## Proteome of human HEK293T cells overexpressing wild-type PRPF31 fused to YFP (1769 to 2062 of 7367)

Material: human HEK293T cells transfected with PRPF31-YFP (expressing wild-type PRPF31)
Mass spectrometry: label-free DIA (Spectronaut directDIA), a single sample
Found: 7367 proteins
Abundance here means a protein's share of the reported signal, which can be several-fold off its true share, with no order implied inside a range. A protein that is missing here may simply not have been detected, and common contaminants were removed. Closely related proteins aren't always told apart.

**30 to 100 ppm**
AASS (Alpha-aminoadipic semialdehyde synthase, mitochondrial) [Q9UDR5]; ACAD9 (Complex I assembly factor ACAD9, mitochondrial) [Q9H845]; ACOT13 (Acyl-coenzyme A thioesterase 13) [Q9NPJ3]; ACTR3B (Actin-related protein 3B) [Q9P1U1]; ADD1 (Alpha-adducin) [P35611]; ADD3 (Gamma-adducin) [Q9UEY8]; ADPRM (Manganese-dependent ADP-ribose/CDP-alcohol diphosphatase) [Q3LIE5]; AGPS (Alkyldihydroxyacetonephosphate synthase, peroxisomal) [O00116]; AIF1L (Allograft inflammatory factor 1-like) [Q9BQI0].
AK4 (Adenylate kinase 4, mitochondrial) [P27144]; AKAP12 (A-kinase anchor protein 12) [Q02952]; AKAP8L (A-kinase anchor protein 8-like) [Q9ULX6]; AKT2 (RAC-beta serine/threonine-protein kinase) [P31751]; ALDH4A1 (Delta-1-pyrroline-5-carboxylate dehydrogenase, mitochondrial) [P30038]; ALDH5A1 (Succinate-semialdehyde dehydrogenase, mitochondrial) [P51649]; ALG5 (Dolichyl-phosphate beta-glucosyltransferase) [Q9Y673]; ANAPC7 (Anaphase-promoting complex subunit 7) [Q9UJX3]; APOO (MICOS complex subunit MIC26) [Q9BUR5].
AQR (RNA helicase aquarius) [O60306]; ARGLU1 (Arginine and glutamate-rich protein 1) [Q9NWB6]; ARHGAP1 (Rho GTPase-activating protein 1) [Q07960]; ARHGEF2 (Rho guanine nucleotide exchange factor 2) [Q92974]; ARMC6 (Armadillo repeat-containing protein 6) [Q6NXE6]; ATP2B1 (Plasma membrane calcium-transporting ATPase 1) [P20020]; ATP5MK (ATP synthase F(0) complex subunit k, mitochondrial) [Q96IX5]; ATP6V1E2 (V-type proton ATPase subunit E 2) [Q96A05]; B2M (Beta-2-microglobulin) [P61769].
BAZ1A (Bromodomain adjacent to zinc finger domain protein 1A) [Q9NRL2]; CACHD1 (VWFA and cache domain-containing protein 1) [Q5VU97]; CAPN1 (Calpain-1 catalytic subunit) [P07384]; CARS1 (Cysteine--tRNA ligase, cytoplasmic) [P49589]; CAT (Catalase) [P04040]; CBS (Cystathionine beta-synthase) [P35520]; CCDC106 (Coiled-coil domain-containing protein 106) [Q9BWC9]; CCDC86 (Coiled-coil domain-containing protein 86) [Q9H6F5]; CCNB1 (G2/mitotic-specific cyclin-B1) [P14635].
CCNK (Cyclin-K) [O75909]; CDC23 (Cell division cycle protein 23 homolog) [Q9UJX2]; CDK6 (Cyclin-dependent kinase 6) [Q00534]; CDK9 (Cyclin-dependent kinase 9) [P50750]; CFAP20 (Cilia- and flagella-associated protein 20) [Q9Y6A4]; CHMP1A (Charged multivesicular body protein 1a) [Q9HD42]; CHRAC1 (Chromatin accessibility complex protein 1) [Q9NRG0]; CLPB (Mitochondrial disaggregase) [Q9H078]; CLPP (ATP-dependent Clp protease proteolytic subunit, mitochondrial) [Q16740].
CNOT3 (CCR4-NOT transcription complex subunit 3) [O75175]; COA7 (Cytochrome c oxidase assembly factor 7) [Q96BR5]; COMT (Catechol O-methyltransferase) [P21964]; COQ8A (Atypical kinase COQ8A, mitochondrial) [Q8NI60]; COQ8B (Atypical kinase COQ8B, mitochondrial) [Q96D53]; CPSF2 (Cleavage and polyadenylation specificity factor subunit 2) [Q9P2I0]; CRABP2 (Cellular retinoic acid-binding protein 2) [P29373]; CRTAP (Cartilage-associated protein) [O75718]; CTNNA1 (Catenin alpha-1) [P35221].
CTR9 (RNA polymerase-associated protein CTR9 homolog) [Q6PD62]; CUL4A (Cullin-4A) [Q13619]; CWF19L1 (CWF19-like protein 1) [Q69YN2]; CYB5A (Cytochrome b5) [P00167]; CYCS (Cytochrome c) [P99999]; DDI2 (Protein DDI1 homolog 2) [Q5TDH0]; DDX24 (ATP-dependent RNA helicase DDX24) [Q9GZR7]; DDX41 (Probable ATP-dependent RNA helicase DDX41) [Q9UJV9]; DDX49 (Probable ATP-dependent RNA helicase DDX49) [Q9Y6V7].
DHX16 (Pre-mRNA-splicing factor ATP-dependent RNA helicase DHX16) [O60231]; DHX37 (Probable ATP-dependent RNA helicase DHX37) [Q8IY37]; DNAJA3 (DnaJ homolog subfamily A member 3, mitochondrial) [Q96EY1]; DNAJC3 (DnaJ homolog subfamily C member 3) [Q13217]; DNM3 (Dynamin-3) [Q9UQ16]; DOCK2 (Dedicator of cytokinesis protein 2) [Q92608]; DRAP1 (Dr1-associated corepressor) [Q14919]; DSP (Desmoplakin) [P15924]; DTD1 (D-aminoacyl-tRNA deacylase 1) [Q8TEA8].
DYNC1LI2 (Cytoplasmic dynein 1 light intermediate chain 2) [O43237]; DYNLL2 (Dynein light chain 2, cytoplasmic) [Q96FJ2]; ECE1 (Endothelin-converting enzyme 1) [P42892]; ECHDC1 (Ethylmalonyl-CoA decarboxylase) [Q9NTX5]; EEF1A2 (Elongation factor 1-alpha 2) [Q05639]; EFHD2 (EF-hand domain-containing protein D2) [Q96C19]; EHD4 (EH domain-containing protein 4) [Q9H223]; EIF2B4 (Translation initiation factor eIF2B subunit delta) [Q9UI10]; EMD (Emerin) [P50402].
EPB41 (Protein 4.1) [P11171]; EXOSC10 (Exosome complex component 10) [Q01780]; FAM3C (Protein FAM3C) [Q92520]; FANCI (Fanconi anemia group I protein) [Q9NVI1]; FKBP8 (Peptidyl-prolyl cis-trans isomerase FKBP8) [Q14318]; FXR1 (RNA-binding protein FXR1) [P51114]; GATD1 (Glutamine amidotransferase-like class 1 domain-containing protein 1) [Q8NB37]; GCDH (Glutaryl-CoA dehydrogenase, mitochondrial) [Q92947]; GCSH (Glycine cleavage system H protein, mitochondrial) [P23434].
GDI1 (Rab GDP dissociation inhibitor alpha) [P31150]; GIGYF2 (GRB10-interacting GYF protein 2) [Q6Y7W6]; GINS3 (DNA replication complex GINS protein PSF3) [Q9BRX5]; GLS (Glutaminase kidney isoform, mitochondrial) [O94925]; GMDS (GDP-mannose 4,6 dehydratase) [O60547]; GNAI2 (Guanine nucleotide-binding protein G(i) subunit alpha-2) [P04899]; GNAI3 (Guanine nucleotide-binding protein G(i) subunit alpha-3) [P08754]; GOPC (Golgi-associated PDZ and coiled-coil motif-containing protein) [Q9HD26]; GPD2 (Glycerol-3-phosphate dehydrogenase, mitochondrial) [P43304].
GPHN (Gephyrin) [Q9NQX3]; GTF3C4 (General transcription factor 3C polypeptide 4) [Q9UKN8]; HBS1L (HBS1-like protein) [Q9Y450]; HCFC2 (Host cell factor 2) [Q9Y5Z7]; HECTD1 (E3 ubiquitin-protein ligase HECTD1) [Q9ULT8]; HELLS (Lymphoid-specific helicase) [Q9NRZ9]; HIBCH (3-hydroxyisobutyryl-CoA hydrolase, mitochondrial) [Q6NVY1]; HSDL2 (Hydroxysteroid dehydrogenase-like protein 2) [Q6YN16]; IBA57 (Iron-sulfur cluster assembly factor IBA57, mitochondrial) [Q5T440].
IGBP1 (Immunoglobulin-binding protein 1) [P78318]; IGF2BP3 (Insulin-like growth factor 2 mRNA-binding protein 3) [O00425]; ILVBL (2-hydroxyacyl-CoA lyase 2) [A1L0T0]; IMPA1 (Inositol monophosphatase 1) [P29218]; IRF2BP2 (Interferon regulatory factor 2-binding protein 2) [Q7Z5L9]; IWS1 (Protein IWS1 homolog) [Q96ST2]; KIF1A (Kinesin-like protein KIF1A) [Q12756]; KRI1 (Protein KRI1 homolog) [Q8N9T8]; LARP4 (La-related protein 4) [Q71RC2].
LARP4B (La-related protein 4B) [Q92615]; LARP7 (La-related protein 7) [Q4G0J3]; LRWD1 (Leucine-rich repeat and WD repeat-containing protein 1) [Q9UFC0]; LSM6 (U6 snRNA-associated Sm-like protein LSm6) [P62312]; LYAR (Cell growth-regulating nucleolar protein) [Q9NX58]; M6PR (Cation-dependent mannose-6-phosphate receptor) [P20645]; MAGED2 (Melanoma-associated antigen D2) [Q9UNF1]; MAP7 (Ensconsin) [Q14244]; MAPK3 (Mitogen-activated protein kinase 3) [P27361].
MBD3 (Methyl-CpG-binding domain protein 3) [O95983]; MCCC2 (Methylcrotonoyl-CoA carboxylase beta chain, mitochondrial) [Q9HCC0]; MDC1 (Mediator of DNA damage checkpoint protein 1) [Q14676]; MFN2 (Mitofusin-2) [O95140]; MIEN1 (Migration and invasion enhancer 1) [Q9BRT3]; MON2 (Protein MON2 homolog) [Q7Z3U7]; MPST (3-mercaptopyruvate sulfurtransferase) [P25325]; MRPL10 (Large ribosomal subunit protein uL10m) [Q7Z7H8]; MRPL11 (Large ribosomal subunit protein uL11m) [Q9Y3B7].
MRPL18 (Large ribosomal subunit protein uL18m) [Q9H0U6]; MRPL19 (Large ribosomal subunit protein bL19m) [P49406]; MRPL2 (Large ribosomal subunit protein uL2m) [Q5T653]; MRPL23 (Large ribosomal subunit protein uL23m) [Q16540]; MRPL24 (Large ribosomal subunit protein uL24m) [Q96A35]; MRPL27 (Large ribosomal subunit protein bL27m) [Q9P0M9]; MRPL44 (Large ribosomal subunit protein mL44) [Q9H9J2]; MRPL53 (Large ribosomal subunit protein mL53) [Q96EL3]; MRPS16 (Small ribosomal subunit protein bS16m) [Q9Y3D3].
MRPS6 (Small ribosomal subunit protein bS6m) [P82932]; MYDGF (Myeloid-derived growth factor) [Q969H8]; MYO1B (Unconventional myosin-Ib) [O43795]; MYO1C (Unconventional myosin-Ic) [O00159]; MYO6 (Unconventional myosin-VI) [Q9UM54]; NDUFA13 (NADH dehydrogenase [ubiquinone] 1 alpha subcomplex subunit 13) [Q9P0J0]; NDUFA5 (NADH dehydrogenase [ubiquinone] 1 alpha subcomplex subunit 5) [Q16718]; NDUFAF3 (NADH dehydrogenase [ubiquinone] 1 alpha subcomplex assembly factor 3) [Q9BU61]; NDUFB1 (NADH dehydrogenase [ubiquinone] 1 beta subcomplex subunit 1) [O75438].
NDUFB10 (NADH dehydrogenase [ubiquinone] 1 beta subcomplex subunit 10) [O96000]; NDUFC2 (NADH dehydrogenase [ubiquinone] 1 subunit C2) [O95298]; NELFCD (Negative elongation factor C/D) [Q8IXH7]; NLN (Neurolysin, mitochondrial) [Q9BYT8]; NME3 (Nucleoside diphosphate kinase 3) [Q13232]; NT5C2 (Cytosolic purine 5'-nucleotidase) [P49902]; NT5DC3 (5'-nucleotidase domain-containing protein 3) [Q86UY8]; NUCB2 (Nucleobindin-2) [P80303]; NUMA1 (Nuclear mitotic apparatus protein 1) [Q14980].
NUP37 (Nucleoporin Nup37) [Q8NFH4]; NXF1 (Nuclear RNA export factor 1) [Q9UBU9]; NXN (Nucleoredoxin) [Q6DKJ4]; OGFOD1 (Prolyl 3-hydroxylase OGFOD1) [Q8N543]; OGT (UDP-N-acetylglucosamine--peptide N-acetylglucosaminyltransferase 110 kDa subunit) [O15294]; OSBP (Oxysterol-binding protein 1) [P22059]; OSBPL9 (Oxysterol-binding protein-related protein 9) [Q96SU4]; OSGEP (tRNA N6-adenosine threonylcarbamoyltransferase) [Q9NPF4]; P4HA1 (Prolyl 4-hydroxylase subunit alpha-1) [P13674].
PAPSS1 (Bifunctional 3'-phosphoadenosine 5'-phosphosulfate synthase 1) [O43252]; PBK (Lymphokine-activated killer T-cell-originated protein kinase) [Q96KB5]; PCM1 (Pericentriolar material 1 protein) [Q15154]; PEA15 (Astrocytic phosphoprotein PEA-15) [Q15121]; PELO (Protein pelota homolog) [Q9BRX2]; PHAX (Phosphorylated adapter RNA export protein) [Q9H814]; PHF5A (PHD finger-like domain-containing protein 5A) [Q7RTV0]; PHIP (PH-interacting protein) [Q8WWQ0]; PITHD1 (PITH domain-containing protein 1) [Q9GZP4].
PITRM1 (Presequence protease, mitochondrial) [Q5JRX3]; PLAA (Phospholipase A-2-activating protein) [Q9Y263]; PLEC (Plectin) [Q15149]; PLRG1 (Pleiotropic regulator 1) [O43660]; PMVK (Phosphomevalonate kinase) [Q15126]; PODXL (Podocalyxin) [O00592]; POLD1 (DNA polymerase delta catalytic subunit) [P28340]; POLD2 (DNA polymerase delta subunit 2) [P49005]; POLR2H (DNA-directed RNA polymerases I, II, and III subunit RPABC3) [P52434].
POLR2L (DNA-directed RNA polymerases I, II, and III subunit RPABC5) [P62875]; POLR3A (DNA-directed RNA polymerase III subunit RPC1) [O14802]; PPIF (Peptidyl-prolyl cis-trans isomerase F, mitochondrial) [P30405]; PPIL4 (Peptidyl-prolyl cis-trans isomerase-like 4) [Q8WUA2]; PPME1 (Protein phosphatase methylesterase 1) [Q9Y570]; PPP1R12A (Protein phosphatase 1 regulatory subunit 12A) [O14974]; PPP1R14B (Protein phosphatase 1 regulatory subunit 14B) [Q96C90]; PPP6C (Serine/threonine-protein phosphatase 6 catalytic subunit) [O00743]; PRC1 (Protein regulator of cytokinesis 1) [O43663].
PRIM1 (DNA primase small subunit) [P49642]; PRKAG1 (5'-AMP-activated protein kinase subunit gamma-1) [P54619]; PRKRA (Interferon-inducible double-stranded RNA-dependent protein kinase activator A) [O75569]; PRPF38A (Pre-mRNA-splicing factor 38A) [Q8NAV1]; PRPF38B (Pre-mRNA-splicing factor 38B) [Q5VTL8]; PRPF40B (Pre-mRNA-processing factor 40 homolog B) [Q6NWY9]; PRRC2A (Protein PRRC2A) [P48634]; PTMA (Prothymosin alpha) [P06454]; PUM3 (Pumilio homolog 3) [Q15397].
RAB3GAP2 (Rab3 GTPase-activating protein non-catalytic subunit) [Q9H2M9]; RACGAP1 (Rac GTPase-activating protein 1) [Q9H0H5]; RBBP9 (Serine hydrolase RBBP9) [O75884]; RBM10 (RNA-binding protein 10) [P98175]; RBM26 (RNA-binding protein 26) [Q5T8P6]; RBM4 (RNA-binding protein 4) [Q9BWF3]; RBX1 (E3 ubiquitin-protein ligase RBX1) [P62877]; RCN2 (Reticulocalbin-2) [Q14257]; RELA (Transcription factor p65) [Q04206].
REXO4 (RNA exonuclease 4) [Q9GZR2]; RPAP3 (RNA polymerase II-associated protein 3) [Q9H6T3]; RPRD1B (Regulation of nuclear pre-mRNA domain-containing protein 1B) [Q9NQG5]; RRP15 (RRP15-like protein) [Q9Y3B9]; RTCA (RNA 3'-terminal phosphate cyclase) [O00442]; RUNX3 (Runt-related transcription factor 3) [Q13761]; RWDD1 (RWD domain-containing protein 1) [Q9H446]; SAAL1 (Protein SAAL1) [Q96ER3]; SAP30BP (SAP30-binding protein) [Q9UHR5].
SCAMP2 (Secretory carrier-associated membrane protein 2) [O15127]; SCARB2 (Lysosome membrane protein 2) [Q14108]; SCRIB (Protein scribble homolog) [Q14160]; SEC16A (Protein transport protein Sec16A) [O15027]; SEC23A (Protein transport protein Sec23A) [Q15436]; SH3GL1 (Endophilin-A2) [Q99961]; SH3GLB2 (Endophilin-B2) [Q9NR46]; SHMT1 (Serine hydroxymethyltransferase, cytosolic) [P34896]; SLC12A2 (Solute carrier family 12 member 2) [P55011].
SLC25A24 (Mitochondrial adenyl nucleotide antiporter SLC25A24) [Q6NUK1]; SLC29A1 (Equilibrative nucleoside transporter 1) [Q99808]; SLFN11 (Schlafen family member 11) [Q7Z7L1]; SMARCA4 (SWI/SNF-related matrix-associated actin-dependent regulator of chromatin subfamily A member 4) [P51532]; SMARCC2 (SWI/SNF complex subunit SMARCC2) [Q8TAQ2]; SMARCE1 (SWI/SNF-related matrix-associated actin-dependent regulator of chromatin subfamily E member 1) [Q969G3]; SMCHD1 (Structural maintenance of chromosomes flexible hinge domain-containing protein 1) [A6NHR9]; SMN1 (Survival motor neuron protein) [Q16637]; SNTB2 (Beta-2-syntrophin) [Q13425].
SNX1 (Sorting nexin-1) [Q13596]; SPEN (Msx2-interacting protein) [Q96T58]; SRRM1 (Serine/arginine repetitive matrix protein 1) [Q8IYB3]; STAT1 (Signal transducer and activator of transcription 1-alpha/beta) [P42224]; STK24 (Serine/threonine-protein kinase 24) [Q9Y6E0]; SUMO3 (Small ubiquitin-related modifier 3) [P55854]; SURF6 (Surfeit locus protein 6) [O75683]; SYMPK (Symplekin) [Q92797]; TBC1D13 (TBC1 domain family member 13) [Q9NVG8].
TBC1D15 (TBC1 domain family member 15) [Q8TC07]; TBCD (Tubulin-specific chaperone D) [Q9BTW9]; TBRG4 (FAST kinase domain-containing protein 4) [Q969Z0]; TEX10 (Testis-expressed protein 10) [Q9NXF1]; THOC1 (THO complex subunit 1) [Q96FV9]; THUMPD1 (THUMP domain-containing protein 1) [Q9NXG2]; TIMM13 (Mitochondrial import inner membrane translocase subunit Tim13) [Q9Y5L4]; TIMM23 (Mitochondrial import inner membrane translocase subunit Tim23) [O14925]; TLE3 (Transducin-like enhancer protein 3) [Q04726].
TMA16 (Translation machinery-associated protein 16) [Q96EY4]; TMED4 (Transmembrane emp24 domain-containing protein 4) [Q7Z7H5]; TMED5 (Transmembrane emp24 domain-containing protein 5) [Q9Y3A6]; TMED7 (Transmembrane emp24 domain-containing protein 7) [Q9Y3B3]; TMEM97 (Sigma intracellular receptor 2) [Q5BJF2]; TMOD3 (Tropomodulin-3) [Q9NYL9]; TP53RK (EKC/KEOPS complex subunit TP53RK) [Q96S44]; TPD52L2 (Tumor protein D54) [O43399]; TRA2A (Transformer-2 protein homolog alpha) [Q13595].
TXN2 (Thioredoxin, mitochondrial) [Q99757]; UBE2G2 (Ubiquitin-conjugating enzyme E2 G2) [P60604]; UBE2R2 (Ubiquitin-conjugating enzyme E2 R2) [Q712K3]; UBL5 (Ubiquitin-like protein 5) [Q9BZL1]; UBR4 (E3 ubiquitin-protein ligase UBR4) [Q5T4S7]; UBR5 (E3 ubiquitin-protein ligase UBR5) [O95071]; UCK2 (Uridine-cytidine kinase 2) [Q9BZX2]; UFC1 (Ubiquitin-fold modifier-conjugating enzyme 1) [Q9Y3C8]; UFL1 (E3 UFM1-protein ligase 1) [O94874].
UNC119B (Protein unc-119 homolog B) [A6NIH7]; UNC45A (Protein unc-45 homolog A) [Q9H3U1]; UROD (Uroporphyrinogen decarboxylase) [P06132]; USP15 (Ubiquitin carboxyl-terminal hydrolase 15) [Q9Y4E8]; UTP3 (Something about silencing protein 10) [Q9NQZ2]; VPS25 (Vacuolar protein-sorting-associated protein 25) [Q9BRG1]; WASL (Actin nucleation-promoting factor WASL) [O00401]; WDR46 (WD repeat-containing protein 46) [O15213]; WDR6 (tRNA (34-2'-O)-methyltransferase regulator WDR6) [Q9NNW5].
WNK1 (Serine/threonine-protein kinase WNK1) [Q9H4A3]; YLPM1 (YLP motif-containing protein 1) [P49750]; ZC3HAV1 (Zinc finger CCCH-type antiviral protein 1) [Q7Z2W4]; ZNF8 (Zinc finger protein 8) [P17098]; ZNRD2 (Protein ZNRD2) [O60232]; ZYX (Zyxin) [Q15942].